== nol11 Nucleolar protein 11-like in Danio rerio ==

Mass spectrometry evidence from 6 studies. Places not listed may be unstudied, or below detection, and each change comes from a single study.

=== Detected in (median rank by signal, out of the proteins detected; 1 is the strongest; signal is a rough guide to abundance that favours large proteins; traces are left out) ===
- PAC2 cells  rank 2100 of 6400 (1 study)
- embryo  rank 2500 of 5700 (2 studies, 890 to 4200)
- larval trunk  rank 3000 of 6800 (1 study)
- liver  rank 3000 of 5200 (1 study)
- larva  rank 3900 of 6000 (1 study)

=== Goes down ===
- day 14 (stationary phase) vs day 8 (exponential phase) — zebrafish PAC2 embryonic cell line cultured cells — 1.7× (n=4)
- day 28 (late stationary phase) vs day 4 (early exponential phase) — zebrafish PAC2 embryonic cell line cultured cells — 2.2× (n=3)
- day 18 (early stationary phase) vs day 7 (mid-exponential phase) — zebrafish PAC2 embryonic cell line cultured cells — 1.9× (n=3)